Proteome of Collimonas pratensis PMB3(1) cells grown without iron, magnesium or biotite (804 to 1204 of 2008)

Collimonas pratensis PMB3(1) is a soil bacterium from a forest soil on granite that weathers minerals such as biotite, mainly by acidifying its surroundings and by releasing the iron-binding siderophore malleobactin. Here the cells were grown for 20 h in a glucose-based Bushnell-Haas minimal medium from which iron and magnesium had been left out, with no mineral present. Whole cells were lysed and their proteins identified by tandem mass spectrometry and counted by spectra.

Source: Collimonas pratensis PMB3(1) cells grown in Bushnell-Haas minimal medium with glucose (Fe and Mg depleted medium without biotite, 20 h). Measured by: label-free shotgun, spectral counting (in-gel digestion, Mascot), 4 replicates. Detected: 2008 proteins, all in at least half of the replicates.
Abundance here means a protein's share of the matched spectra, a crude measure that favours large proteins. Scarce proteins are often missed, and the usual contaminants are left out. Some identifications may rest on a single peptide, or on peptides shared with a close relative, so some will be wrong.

Bacterial extracellular solute-binding s, 3 family protein (COLLI_v1_170001): 0.025%; Bacterial extracellular solute-binding s, 5 Middle family protein (COLLI_v1_470039): 0.025%; 3-methyl-2-oxobutanoate hydroxymethyltransferase (COLLI_v1_540014): 0.025%; GDP-mannose:cellobiosyl-diphosphopolyprenol alpha-mannosyltransferase (COLLI_v1_140048): 0.025%; UDP-4-amino-4-deoxy-L-arabinose--oxoglutarate aminotransferase (COLLI_v1_180033): 0.025%; putative septum site-determining protein MinC (COLLI_v1_540088): 0.025%; NAD(P)H:quinone oxidoreductase (COLLI_v1_430049): 0.025%; Efflux transporter, outer membrane factor (OMF) lipo, NodT family protein (COLLI_v1_170083): 0.025%; Penicillin-insensitive transglycosylase / Penicillin-sensitive transpeptidase (COLLI_v1_490053): 0.025%; fused diaminohydroxyphosphoribosylaminopyrimidine deaminase/5-amino-6-(5-phosphoribosylamino)uracil reductase (COLLI_v1_350024): 0.025%; RNase adaptor protein (COLLI_v1_500019): 0.025%, found in 3 of 4; Proteasome subunit (COLLI_v1_640051): 0.025%; putative fucose ABC transporter, substrate-binding component (COLLI_v1_100023): 0.025%; ATP phosphoribosyltransferase (COLLI_v1_490116): 0.025%; Diguanylate cyclase domain protein (COLLI_v1_20110): 0.025%; conserved exported protein of unknown function (COLLI_v1_280033): 0.024%; Glycerophosphodiester phosphodiesterase, cytoplasmic (COLLI_v1_280034): 0.024%; elongation factor 4 (COLLI_v1_120017): 0.024%; conserved exported protein of unknown function (COLLI_v1_490061): 0.024%; Peptidase dimerization (COLLI_v1_540001): 0.024%; DNA recombination protein RmuC homolog (COLLI_v1_110045): 0.024%; transcription antiterminator and regulator of RNA stability (COLLI_v1_20198): 0.024%; RutC family protein HI_1627 (COLLI_v1_210063): 0.024%; ABC_trans_aux domain-containing protein (COLLI_v1_190118): 0.024%; Repair family protein (COLLI_v1_670024): 0.024%.
Beta-alanine--pyruvate aminotransferase (COLLI_v1_620022): 0.024%; pyridoxine 5\'-phosphate synthase (COLLI_v1_120024): 0.024%; ADP-ribose pyrophosphatase (COLLI_v1_210082): 0.024%; Acryloyl-CoA reductase (NADH) (COLLI_v1_490160): 0.024%; D-mannose isomerase (COLLI_v1_260045): 0.024%; DNA helicase II (COLLI_v1_10015): 0.024%; Pyridoxine/pyridoxamine 5\'-phosphate oxidase (COLLI_v1_510004): 0.023%; RHS repeat-associated protein (COLLI_v1_270058): 0.023%; Nicotinamide-nucleotide amidohydrolase PncC (COLLI_v1_670027): 0.023%; phosphoserine/phosphohydroxythreonine aminotransferase (COLLI_v1_690026): 0.023%; DedD protein (COLLI_v1_200190): 0.023%; Putative phosphinothricin acetyltransferase YwnH (COLLI_v1_200247): 0.023%, found in 3 of 4; ADP-dependent (S)-NAD(P)H-hydrate dehydratase / NAD(P)H-hydrate epimerase (COLLI_v1_180096): 0.023%; Zn-dependent endopeptidase/ protease (COLLI_v1_210016): 0.023%; ABC transporter family protein (COLLI_v1_260286): 0.023%; Pantothenate synthetase (COLLI_v1_630036): 0.023%; Ornithine carbamoyltransferase (COLLI_v1_20252): 0.023%; exported protein of unknown function (COLLI_v1_30025): 0.023%; ATP synthase Fo complex subunit c (COLLI_v1_440015): 0.023%; Peroxiredoxin Bcp (COLLI_v1_180028): 0.023%; glycine--tRNA ligase subunit alpha (COLLI_v1_680095): 0.023%; Putative circularly permuted ATP-grasp superfamily protein (COLLI_v1_540009): 0.023%; Universal stress family protein (COLLI_v1_370036): 0.023%; Hydroperoxy fatty acid reductase gpx1 (COLLI_v1_10046): 0.023%; Zinc carboxypeptidase family protein (COLLI_v1_250010): 0.023%.
Glutamate carboxypeptidase (COLLI_v1_50010): 0.023%; Tryptophan--tRNA ligase (COLLI_v1_530001): 0.022%; Sec translocon accessory complex subunit YajC (COLLI_v1_10058): 0.022%; 2-methylcitrate dehydratase (2-methyl-trans-aconitate forming) (COLLI_v1_300002): 0.022%; Phosphatidylethanolamine-binding family protein (COLLI_v1_550044): 0.022%; Type IV pilus biogenesis factor PilY1 (COLLI_v1_680119): 0.022%; Histidine ammonia-lyase (COLLI_v1_180123): 0.022%; Peptide chain release factor 2 (COLLI_v1_50065): 0.022%; excision nuclease subunit B (COLLI_v1_50039): 0.022%; UDP-N-acetylmuramate--L-alanyl-gamma-D-glutamyl- meso-2,6-diaminoheptanedioate ligase (COLLI_v1_10077): 0.022%; Phosphopantetheine adenylyltransferase (COLLI_v1_490195): 0.022%; cytochrome bo3 ubiquinol oxidase subunit 1 (COLLI_v1_560071): 0.022%; conserved protein of unknown function (COLLI_v1_440056): 0.022%; 2-hydroxychromene-2-carboxylate isomerase (COLLI_v1_540047): 0.022%; Outer membrane protein (COLLI_v1_280012): 0.022%; conserved protein of unknown function (COLLI_v1_440071): 0.022%; conserved protein of unknown function (COLLI_v1_450002): 0.022%; Alcohol dehydrogenase GroES-like domain protein (COLLI_v1_290026): 0.022%; Bacterial regulatory s, tetR family protein (COLLI_v1_200185): 0.022%; aspartate 1-decarboxylase proenzyme (COLLI_v1_680076): 0.022%; conserved protein of unknown function (COLLI_v1_490051): 0.022%; Efflux transporter, outer membrane factor (OMF) lipo, NodT family protein (COLLI_v1_260062): 0.022%; signal recognition particle protein component (COLLI_v1_540067): 0.022%; peptidase component of the HslVU protease (COLLI_v1_460278): 0.022%; N-carbamoyl-L-amino-acid hydrolase/N-carbamoyl-L-amino-acid hydrolase/allantoate amidohydrolase (COLLI_v1_630006): 0.022%.
coproporphyrinogen III oxidase (COLLI_v1_20098): 0.021%; Bacterial regulatory helix-turn-helix, lysR family protein (COLLI_v1_380034): 0.021%; DNA-3-methyladenine glycosylase II (COLLI_v1_180183): 0.021%; DNA mismatch repair protein MutL (COLLI_v1_640065): 0.021%; Ribosome biogenesis GTPase A (COLLI_v1_690050): 0.021%; putative chromosome-partitioning protein ParB (COLLI_v1_380004): 0.021%; Triosephosphate isomerase (COLLI_v1_210100): 0.021%; 4-hydroxyphenylpyruvate dioxygenase (COLLI_v1_220025): 0.021%; fused 4\'-phosphopantothenoylcysteine decarboxylase and phosphopantothenoylcysteine synthetase (COLLI_v1_20204): 0.021%; conserved exported protein of unknown function (COLLI_v1_680064): 0.021%; phosphoglucomutase (COLLI_v1_200372): 0.021%; putative histidine-binding protein (COLLI_v1_20019): 0.021%; UDP-N-acetylglucosamine acyltransferase (COLLI_v1_260268): 0.021%; Cyd operon protein YbgT (COLLI_v1_140021): 0.021%; ProQ/FINO family protein (COLLI_v1_410054): 0.021%; Thiamine-phosphate synthase (COLLI_v1_10012): 0.021%; Isochorismatase (COLLI_v1_490081): 0.021%; Predicted transcriptional regulator of N-Acetylglucosamine utilization, GntR family (COLLI_v1_100004): 0.021%; O-acetyl-L-homoserine sulfhydrylase (COLLI_v1_110035): 0.021%; Exoribonuclease II (COLLI_v1_10080): 0.021%; bfr bacterioferritin, iron storage and detoxification protein (COLLI_v1_540055): 0.021%; sulfate adenylyltransferase subunit 1 (COLLI_v1_640007): 0.021%; Multidrug resistance protein MdtA (COLLI_v1_270018): 0.02%; Type II secretion system protein GspE (COLLI_v1_460274): 0.02%; IacE indole /FabG/ / Oxidoreductase, short-chain dehydrogenase/reductase family (COLLI_v1_520013): 0.02%.
Type IV pilus assembly protein PilF (COLLI_v1_200155): 0.02%; conserved protein of unknown function (COLLI_v1_460074): 0.02%, found in 3 of 4; Type I restriction-modification system, DNA-methyltransferase subunit M (COLLI_v1_380073): 0.02%; Catalase (COLLI_v1_190111): 0.02%; proline aminopeptidase P II (COLLI_v1_680081): 0.02%; 5-carboxymethylaminomethyluridine-tRNA synthase GTPase subunit (COLLI_v1_380066): 0.02%; Various polyols ABC transporter, permease component 2 (COLLI_v1_290006): 0.02%; putative succinyl-diaminopimelate desuccinylase (COLLI_v1_460065): 0.02%; Periplasmic solute binding family protein (COLLI_v1_280089): 0.02%, found in 3 of 4; D-3-phosphoglycerate dehydrogenase (COLLI_v1_680044): 0.02%; Rubredoxin-NAD(+) reductase (COLLI_v1_10152): 0.02%; ribosome hibernation-promoting factor (COLLI_v1_490062): 0.02%; conserved exported protein of unknown function (COLLI_v1_290016): 0.02%; hydrolase/methyltransferase domain-containing protein YnbC (COLLI_v1_180135): 0.02%; putative NADP(H)-dependent aldo-keto reductase Tas (COLLI_v1_200269): 0.02%; Efflux transporter, RND family, MFP subunit (COLLI_v1_260063): 0.02%; Cytochrome C oxidase subunit II, periplasmic domain protein (COLLI_v1_200233): 0.02%; Deaminated glutathione amidase (COLLI_v1_20220): 0.02%; succinyl-diaminopimelate desuccinylase (COLLI_v1_260329): 0.02%; sn-glycerol-3-phosphate import ATP-binding protein UgpC (COLLI_v1_200402): 0.02%; CVNH domain protein (COLLI_v1_240012): 0.02%; Phosphoenolpyruvate-protein phosphotransferase (COLLI_v1_460153): 0.02%; Sigma-54 interaction domain protein (COLLI_v1_170261): 0.02%, found in 3 of 4; conserved protein of unknown function (COLLI_v1_20287): 0.02%; Uncharacterized response regulatory protein VV2_1193 (COLLI_v1_90006): 0.02%.
NAD dependent epimerase/dehydratase family protein (COLLI_v1_410037): 0.02%, found in 3 of 4; Methyl-accepting chemotaxis (MCP) signaling domain protein (COLLI_v1_180149): 0.02%; CBS domain protein (COLLI_v1_200083): 0.02%, found in 3 of 4; conserved protein of unknown function (COLLI_v1_490089): 0.02%; D-alanyl-D-alanine carboxypeptidase family protein (COLLI_v1_70081): 0.02%; L-threonine dehydrogenase (COLLI_v1_170238): 0.02%; conserved protein of unknown function (COLLI_v1_280011): 0.02%; bifunctional folylpolyglutamate synthetase/dihydrofolate synthetase (COLLI_v1_200191): 0.02%; Imidazoleglycerol-phosphate dehydratase (COLLI_v1_490119): 0.02%; OsmC family protein (COLLI_v1_550058): 0.02%; Low specificity L-threonine aldolase (COLLI_v1_170252): 0.02%; CobQ/CobB/MinD/ParA nucleotide binding domain protein (COLLI_v1_380005): 0.02%; LPS-assembly lipoprotein LptE (COLLI_v1_540043): 0.02%; Periplasmic serine endoprotease DegP-like (COLLI_v1_490131): 0.02%; peptide deformylase (COLLI_v1_460204): 0.019%; Aminopeptidase (COLLI_v1_680049): 0.019%; ribulose-phosphate 3-epimerase (COLLI_v1_740034): 0.019%; Isoquinoline 1-oxidoreductase subunit alpha (COLLI_v1_190038): 0.019%, found in 3 of 4; phosphate ABC transporter periplasmic binding protein (COLLI_v1_170279): 0.019%; Putative hydroxypyruvate reductase (COLLI_v1_630016): 0.019%, found in 3 of 4; putative acyl-CoA dehydrogenase AidB (COLLI_v1_130073): 0.019%; 30S ribosomal subunit maturation GTPase Era (COLLI_v1_120021): 0.019%; 1-deoxy-D-xylulose-5-phosphate synthase (COLLI_v1_10028): 0.019%; ATP-binding cassette, subfamily B (COLLI_v1_240036): 0.019%; conserved protein of unknown function (COLLI_v1_200090): 0.019%.
multidrug efflux pump RND permease subunit MdtB (COLLI_v1_280005): 0.019%; branched chain amino acid/phenylalanine ABC transporter membrane subunit LivM (COLLI_v1_270026): 0.019%; Hemerythrin HHE cation binding domain protein (COLLI_v1_680032): 0.019%, found in 3 of 4; Peptidase M20/M25/M40 family protein (COLLI_v1_260114): 0.019%, found in 3 of 4; Pirin-like protein CC_3178 (COLLI_v1_130025): 0.019%; aldehyde reductase, NADPH-dependent (COLLI_v1_260316): 0.019%; Penicillin amidase family protein (COLLI_v1_270094): 0.019%; Extracellular protease/endopeptidase (COLLI_v1_620021): 0.019%; Glyoxalase/Bleomycin resistance /Dioxygenase superfamily protein (COLLI_v1_180003): 0.019%; Outer-membrane lipoprotein carrier protein (COLLI_v1_140070): 0.019%; conserved protein of unknown function (COLLI_v1_400099): 0.019%, found in 3 of 4; Fumarylacetoacetate (FAA) hydrolase family protein (COLLI_v1_10004): 0.019%; Bacterial OB fold family protein (COLLI_v1_70014): 0.019%; 50S ribosomal subunit protein L30 (COLLI_v1_490021): 0.019%; transcription antitermination protein NusB (COLLI_v1_370045): 0.019%; Putative alpha helix protein (COLLI_v1_100050): 0.019%; DNA translocase FtsK 2 (COLLI_v1_140069): 0.019%; DNA-binding protein HU-beta (COLLI_v1_180060): 0.019%; Mercuric reductase (COLLI_v1_560104): 0.019%; Nucleoside-diphosphate-sugar epimerases (COLLI_v1_640044): 0.019%; Antimicrobial peptide resistance and lipid A acylation PagP family protein (COLLI_v1_500022): 0.019%; Indolepyruvate ferredoxin oxidoreductase, alpha and beta subunits / phenylalanine (COLLI_v1_460308): 0.019%; UbiE/COQ5 methyltransferase family protein (COLLI_v1_630052): 0.019%; GTP cyclohydrolase 1 type 2 homolog (COLLI_v1_490132): 0.019%, found in 3 of 4; COLLI_v1_540078: 0.018%.
Sorbitol/glucose/2-Keto-D-gluconate dehydrogenase, membrane-bound, gamma subunit (COLLI_v1_380041): 0.018%; ammonia/ammonium transporter (COLLI_v1_460145): 0.018%; Outer membrane autotransporter barrel domain protein (COLLI_v1_190004): 0.018%; conserved protein of unknown function (COLLI_v1_180178): 0.018%; Acetylornithine deacetylase (COLLI_v1_550089): 0.018%; Type II/IV secretion system family protein (COLLI_v1_170219): 0.018%; Type IV pilus biogenesis protein PilO (COLLI_v1_490056): 0.018%; 50S ribosomal protein L3 glutamine methyltransferase (COLLI_v1_260331): 0.018%, found in 3 of 4; Folate-dependent protein for Fe/S cluster synthesis/repair in oxidative stress (COLLI_v1_200252): 0.018%; putative histidine-binding protein (COLLI_v1_460033): 0.018%; Alpha/beta hydrolase fold family protein (COLLI_v1_250003): 0.018%; Acyl-CoA synthetases (AMP-forming)/AMP-acid ligases (COLLI_v1_70047): 0.017%; Putative oligopeptide transporter HI_0561 (COLLI_v1_190039): 0.017%; L-threo-3-hydroxyaspartate ammonia-lyase (COLLI_v1_210101): 0.017%, found in 3 of 4; Beta-alanine--pyruvate aminotransferase (COLLI_v1_400081): 0.017%; 5\'-methylthioadenosine nucleosidase (COLLI_v1_460082): 0.017%; ribosome-recycling factor (COLLI_v1_260277): 0.017%; Peptide methionine sulfoxide reductase MsrA (COLLI_v1_510006): 0.017%; Diguanylate cyclase domain protein (COLLI_v1_280014): 0.017%; Oxidoreductase probably involved in sulfite reduction (COLLI_v1_640004): 0.017%, found in 3 of 4; BON domain protein (COLLI_v1_270064): 0.017%, found in 3 of 4; aerobic glycerol 3-phosphate dehydrogenase (COLLI_v1_10043): 0.017%; 3-hydroxyisobutyryl-CoA hydrolase (COLLI_v1_490162): 0.017%; Transcription-repair-coupling factor (COLLI_v1_200282): 0.017%; HTH-type transcriptional regulator CysB (COLLI_v1_640001): 0.017%.
conserved protein of unknown function (COLLI_v1_460288): 0.017%; TonB dependent receptor family protein (COLLI_v1_370001): 0.017%; DNA repair protein RecN (COLLI_v1_540030): 0.017%; conserved exported protein of unknown function (COLLI_v1_110026): 0.017%; conserved protein of unknown function (COLLI_v1_460117): 0.017%, found in 3 of 4; cytidylate kinase (COLLI_v1_690032): 0.017%; hydroxymethylbilane synthase (COLLI_v1_260087): 0.017%; Uncharacterized isochorismatase family protein YwoC (COLLI_v1_200017): 0.017%; Sec-independent protein translocase protein TatA (COLLI_v1_490126): 0.017%; HPr kinase/phosphorylase (COLLI_v1_500020): 0.017%; Putative signal peptide protein (COLLI_v1_640028): 0.017%; YXWGXW repeat family protein (COLLI_v1_460241): 0.017%, found in 3 of 4; Tautomerase enzyme family protein (COLLI_v1_570037): 0.017%; AcrB/AcrD/AcrF family protein (COLLI_v1_180054): 0.017%; tRNA-specific 2-thiouridylase (COLLI_v1_680073): 0.017%; Putative D-xylulose reductase (COLLI_v1_200403): 0.017%; 6-deoxy-6-sulfogluconolactonase (COLLI_v1_550096): 0.017%; conserved protein of unknown function (COLLI_v1_460050): 0.017%, found in 3 of 4; Thimet oligopeptidase (COLLI_v1_30017): 0.016%, found in 3 of 4; conserved protein of unknown function (COLLI_v1_490129): 0.016%; branched chain amino acid/phenylalanine ABC transporter ATP binding subunit LivF (COLLI_v1_110017): 0.016%; uroporphyrinogen decarboxylase (COLLI_v1_440046): 0.016%; Ribosomal RNA small subunit methyltransferase B (COLLI_v1_490184): 0.016%; glutamate/aspartate ABC transporter membrane subunit GltJ (COLLI_v1_550070): 0.016%; Phospholipase C (COLLI_v1_190107): 0.016%.
dCTP deaminase (COLLI_v1_260074): 0.016%; conserved protein of unknown function (COLLI_v1_490050): 0.016%, found in 3 of 4; Zinc metalloprotease (COLLI_v1_260273): 0.016%; conserved exported protein of unknown function (COLLI_v1_380023): 0.016%; conserved exported protein of unknown function (COLLI_v1_460310): 0.016%; NrdR transcriptional repressor (COLLI_v1_360004): 0.016%; glutamate:sodium symporter (COLLI_v1_170031): 0.016%; Beta-hexosaminidase (COLLI_v1_130002): 0.016%; Short chain dehydrogenase family protein (COLLI_v1_280058): 0.016%; Glucose inhibited division A family protein (COLLI_v1_460240): 0.016%; HEAT repeats family protein (COLLI_v1_90029): 0.016%; SPFH domain / Band 7 family protein (COLLI_v1_190133): 0.016%; Imidazole glycerol phosphate synthase subunit HisH (COLLI_v1_490120): 0.016%, found in 3 of 4; conserved protein of unknown function (COLLI_v1_560028): 0.016%; Cytochrome c-type biogenesis protein Ccs1/ResB (COLLI_v1_490038): 0.016%, found in 3 of 4; Iron(III) transport system substrate-binding protein (COLLI_v1_380050): 0.016%, found in 3 of 4; glyoxylate/hydroxypyruvate reductase A (COLLI_v1_460030): 0.016%; oligoribonuclease (COLLI_v1_20255): 0.016%, found in 3 of 4; Pyrroline-5-carboxylate reductase (COLLI_v1_10051): 0.016%; Putative lipoprotein (COLLI_v1_40004): 0.016%, found in 3 of 4; 3-hydroxy-3-isohexenylglutaryl-CoA/hydroxy-methylglutaryl-CoA lyase (COLLI_v1_460031): 0.016%; COLLI_v1_20093: 0.016%; LapA_dom domain-containing protein (COLLI_v1_690035): 0.016%; DNA primase (COLLI_v1_260205): 0.016%; protein of unknown function (COLLI_v1_100001): 0.016%.
FAD binding domain protein (COLLI_v1_10145): 0.015%; conserved protein of unknown function (COLLI_v1_560113): 0.015%, found in 3 of 4; Virulence sensor protein BvgS (COLLI_v1_310006): 0.015%, found in 3 of 4; Bacterial regulatory helix-turn-helix, lysR family protein (COLLI_v1_240038): 0.015%; Alpha/beta hydrolase fold family protein (COLLI_v1_420033): 0.015%, found in 3 of 4; Deoxyguanosinetriphosphate triphosphohydrolase-like protein (COLLI_v1_490060): 0.015%; ribose ABC transporter membrane subunit (COLLI_v1_110003): 0.015%; Enoyl-[acyl-carrier-protein] reductase (COLLI_v1_240089): 0.015%; Exopolyphosphatase (COLLI_v1_200305): 0.015%; Pyrimidine/purine nucleoside phosphorylase (COLLI_v1_20249): 0.015%; conserved exported protein of unknown function (COLLI_v1_190006): 0.015%; N(5)-carboxyaminoimidazole ribonucleotide mutase (COLLI_v1_510010): 0.015%; Glycine cleavage system transcriptional activator GcvA (COLLI_v1_10032): 0.015%, found in 3 of 4; STAS domain protein (COLLI_v1_460279): 0.015%; aminodeoxychorismate synthase subunit 2 (COLLI_v1_740031): 0.015%; Anti-sigma-K factor rskA family protein (COLLI_v1_500056): 0.015%; Citrate lyase beta chain (COLLI_v1_200323): 0.015%, found in 3 of 4; Glycine zipper 2TM domain protein (COLLI_v1_130057): 0.015%; conserved protein of unknown function (COLLI_v1_260073): 0.015%; diguanylate cyclase (GGDEF domain) with PAS/PAC sensor (COLLI_v1_180143): 0.015%; Histone deacetylase domain protein (COLLI_v1_690049): 0.015%; Cytochrome c-552 (COLLI_v1_20039): 0.015%, found in 3 of 4; Peptidyl-prolyl cis-trans isomerase, EpsD family (COLLI_v1_140043): 0.015%, found in 3 of 4; Prolyl oligopeptidase family protein (COLLI_v1_430015): 0.015%; Antibiotic biosynthesis monooxygenase family protein (COLLI_v1_280050): 0.015%.
AAA domain family protein (COLLI_v1_690047): 0.015%; Efflux transporter, outer membrane factor (OMF) lipo, NodT family protein (COLLI_v1_270017): 0.015%; D-mannose isomerase (COLLI_v1_740025): 0.015%; histidinal/histidinol dehydrogenase (COLLI_v1_490117): 0.015%; AhpC/TSA family protein (COLLI_v1_460125): 0.015%; Serine carboxypeptidase family protein (COLLI_v1_200384): 0.015%; YcaO domain-containing protein (COLLI_v1_730018): 0.015%, found in 3 of 4; Ornithine cyclodeaminase (COLLI_v1_490156): 0.015%; Glycosyl transferase 2 family protein (COLLI_v1_140051): 0.015%; imidazole glycerol phosphate synthase subunit HisF (COLLI_v1_490122): 0.015%; FKBP-type peptidyl-prolyl cis-trans isomerase SlyD (COLLI_v1_210005): 0.015%; conserved protein of unknown function (COLLI_v1_290061): 0.015%; putative glutathione S-transferase-related transmembrane protein (COLLI_v1_260022): 0.015%, found in 3 of 4; broad specificity 5\'(3\')-nucleotidase and polyphosphatase (COLLI_v1_200163): 0.015%; COLLI_v1_460171: 0.015%; ABC-type oligopeptide transport system, substrate-binding protein (COLLI_v1_30018): 0.015%; putative phosphate acyltransferase (COLLI_v1_120005): 0.014%; Putative 3-oxopropanoate dehydrogenase (COLLI_v1_400080): 0.014%; Acyl-CoA dehydrogenase, N-terminal domain protein (COLLI_v1_170075): 0.014%; TonB dependent receptor family protein (COLLI_v1_240019): 0.014%; FAD linked oxidase, C-terminal domain protein (COLLI_v1_10031): 0.014%; 16S rRNA m(4)C1402 methyltransferase (COLLI_v1_550036): 0.014%, found in 3 of 4; protein of unknown function (COLLI_v1_1130001): 0.014%; cyclopropane fatty acyl phospholipid synthase (COLLI_v1_110001): 0.014%; putative transferase (COLLI_v1_200141): 0.014%.
macromolecule metabolism (COLLI_v1_20254): 0.014%; Putative lipoprotein (COLLI_v1_380029): 0.014%; Type VI secretion system protein VasD (COLLI_v1_270045): 0.014%; ABC transporter, periplasmic spermidine putrescine-binding protein potD (COLLI_v1_440031): 0.014%; negative regulator of the pho regulon (COLLI_v1_170283): 0.014%, found in 3 of 4; Putative lipoprotein (COLLI_v1_290024): 0.014%; Peptidase M20/M25/M40 family protein (COLLI_v1_290055): 0.014%; Sel1 repeat family protein (COLLI_v1_460292): 0.014%, found in 3 of 4; Bacterial regulatory s, gntR family protein (COLLI_v1_630044): 0.014%, found in 3 of 4; conserved protein of unknown function (COLLI_v1_110025): 0.014%, found in 3 of 4; Signal recognition particle receptor FtsY (COLLI_v1_490193): 0.014%; Aromatic alcohol reductase (COLLI_v1_660005): 0.014%; conserved protein of unknown function (COLLI_v1_440073): 0.014%; Polymyxin resistance protein PmrJ, predicted deacetylase (COLLI_v1_180029): 0.014%, found in 3 of 4; Mrr restriction system protein (COLLI_v1_390002): 0.014%; Putative pterin-4-alpha-carbinolamine dehydratase (COLLI_v1_130060): 0.014%, found in 3 of 4; Glutathione S-transferase, N-terminal domain protein (COLLI_v1_460303): 0.014%; HTH-type transcriptional regulator MetR (COLLI_v1_470018): 0.014%; Nucleoside-diphosphate sugar epimerase/dehydratase (COLLI_v1_10113): 0.014%; ribosomal protein S12 methylthiotransferase RimO (COLLI_v1_200291): 0.014%; DNA polymerase III subunit tau (COLLI_v1_130075): 0.014%; conserved protein of unknown function (COLLI_v1_200047): 0.014%; conserved exported protein of unknown function (COLLI_v1_90010): 0.014%, found in 3 of 4; Cupin_5 domain-containing protein (COLLI_v1_170066): 0.014%; Proline iminopeptidase (COLLI_v1_740011): 0.014%, found in 3 of 4.
Homoserine O-succinyltransferase (COLLI_v1_460154): 0.014%; putative histidine-binding protein (COLLI_v1_20020): 0.014%; Methylglyoxal synthase (COLLI_v1_220002): 0.014%; flavin prenyltransferase (COLLI_v1_540082): 0.014%; Bacterial transcriptional regulator family protein (COLLI_v1_70082): 0.014%; 3-hydroxy-acyl-[acyl-carrier-protein] dehydratase (COLLI_v1_260269): 0.014%; Beta-ketoacyl synthase, C-terminal domain protein (COLLI_v1_90035): 0.014%; S-(hydroxymethyl)glutathione dehydrogenase (COLLI_v1_180076): 0.014%; Surface antigen family protein (COLLI_v1_180171): 0.014%; Trans-3-hydroxy-L-proline dehydratase (COLLI_v1_640038): 0.014%; NADH-quinone oxidoreductase subunit E (COLLI_v1_210093): 0.014%, found in 3 of 4; LTXXQ motif family protein (COLLI_v1_280003): 0.014%; Adenosylmethionine-8-amino-7-oxononanoate aminotransferase (COLLI_v1_460026): 0.013%, found in 3 of 4; Bacterial regulatory s, gntR family protein (COLLI_v1_440049): 0.013%; RNA polymerase sigma E factor (COLLI_v1_120012): 0.013%; D-amino acid dehydrogenase small subunit (COLLI_v1_180098): 0.013%; multidrug efflux pump RND permease subunit MdtC (COLLI_v1_280006): 0.013%, found in 3 of 4; NADH-quinone oxidoreductase subunit A (COLLI_v1_210097): 0.013%; conserved protein of unknown function (COLLI_v1_170224): 0.013%; Lipopolysaccharide heptosyltransferase I (COLLI_v1_10116): 0.013%, found in 3 of 4; Enoyl-CoA hydratase (COLLI_v1_210075): 0.013%; scaffold protein for iron-sulfur cluster assembly (COLLI_v1_50044): 0.013%; Biopolymer transport protein ExbD/TolR (COLLI_v1_100002): 0.013%; Murein tetrapeptide carboxypeptidase (COLLI_v1_260122): 0.013%, found in 3 of 4; DNA recombination protein (COLLI_v1_180075): 0.013%.
putative Fimbrial assembly protein, serogroup E1 (COLLI_v1_510028): 0.013%; methionine-oxo-acid transaminase, PLP-dependent (COLLI_v1_210108): 0.013%; Bis(5\'-nucleosyl)-tetraphosphatase, symmetrical (COLLI_v1_10100): 0.013%; Histidinol-phosphate aminotransferase (COLLI_v1_460046): 0.013%, found in 3 of 4; propionyl-CoA synthetase (COLLI_v1_640026): 0.013%, found in 3 of 4; putative transmembrane protein (COLLI_v1_10070): 0.013%; General secretion pathway protein L (COLLI_v1_460270): 0.013%, found in 3 of 4; bifunctional riboflavin kinase/FMN adenylyltransferase (COLLI_v1_20207): 0.013%; D-xylose 1-dehydrogenase (COLLI_v1_260307): 0.013%; lipoprotein release complex - ATP binding subunit (COLLI_v1_70051): 0.013%, found in 3 of 4; Putative membrane protein (COLLI_v1_290064): 0.013%; NYN domain protein (COLLI_v1_90016): 0.013%, found in 3 of 4; Formiminoglutamic iminohydrolase (COLLI_v1_180126): 0.013%; DinB family protein (COLLI_v1_60003): 0.013%; DNA-binding transcriptional repressor LexA (COLLI_v1_180006): 0.013%, found in 3 of 4; Fumarylacetoacetase (COLLI_v1_20266): 0.013%; putative lipoprotein (COLLI_v1_460091): 0.013%; Peptidase M50 family protein (COLLI_v1_260339): 0.013%; Amidase family protein (COLLI_v1_410058): 0.013%; alkyl hydroperoxide reductase, AhpF component (COLLI_v1_380024): 0.013%; peptide chain release factor RF3 (COLLI_v1_260078): 0.013%; Lipid A export ATP-binding/permease protein MsbA (COLLI_v1_20088): 0.013%; conserved protein of unknown function (COLLI_v1_170033): 0.013%; Cytokinin riboside 5\'-monophosphate phosphoribohydrolase (COLLI_v1_10019): 0.013%; Predicted D-glucarate or D-galactorate regulator, GntR family (COLLI_v1_420021): 0.013%.
Glutamine synthetase adenylyl-L-tyrosine phosphorylase / Glutamine synthetase adenylyl transferase (COLLI_v1_20218): 0.013%; Inositol 2-dehydrogenase (COLLI_v1_200133): 0.013%; Ribosomal RNA large subunit methyltransferase J (COLLI_v1_220015): 0.013%; ABC transporter, ATP-binding protein (COLLI_v1_220027): 0.013%, found in 3 of 4; Alpha/beta hydrolase fold family protein (COLLI_v1_210027): 0.013%; putative Fe(2(+))-trafficking protein (COLLI_v1_100028): 0.013%, found in 3 of 4; Sugar (And other) transporter family protein (COLLI_v1_560069): 0.013%; conserved protein of unknown function (COLLI_v1_10111): 0.013%; galactofuranose ABC transporter periplasmic binding protein (COLLI_v1_180189): 0.013%, found in 3 of 4; Phosphoenolpyruvate phosphomutase family protein (COLLI_v1_190009): 0.013%, found in 3 of 4; conserved protein of unknown function (COLLI_v1_500051): 0.012%, found in 3 of 4; ATP-dependent Clp protease ATP-binding subunit ClpX (COLLI_v1_180058): 0.012%; Cell shape-determining protein MreC (COLLI_v1_460192): 0.012%, found in 3 of 4; Gluconokinase (COLLI_v1_380033): 0.012%, found in 3 of 4; Protein translocase subunit SecF (COLLI_v1_10060): 0.012%; conserved exported protein of unknown function (COLLI_v1_100040): 0.012%; Putative acyl-CoA synthetase YngI (COLLI_v1_460017): 0.012%; Phospholipid and glycerol acyltransferase (COLLI_v1_680092): 0.012%; putative ABC transporter ATP-binding protein YadG (COLLI_v1_560087): 0.012%; CBS domain protein (COLLI_v1_200236): 0.012%; Thiol:disulfide interchange protein DsbD (COLLI_v1_490031): 0.012%; putative ATP/GTP-binding protein (COLLI_v1_550012): 0.012%; Pseudomonalisin (COLLI_v1_440037): 0.012%; 3-dehydroquinate dehydratase (COLLI_v1_10074): 0.012%; Flp pilus assembly protein CpaB (COLLI_v1_560051): 0.012%.
Putative glycosyltransferases (COLLI_v1_10117): 0.012%.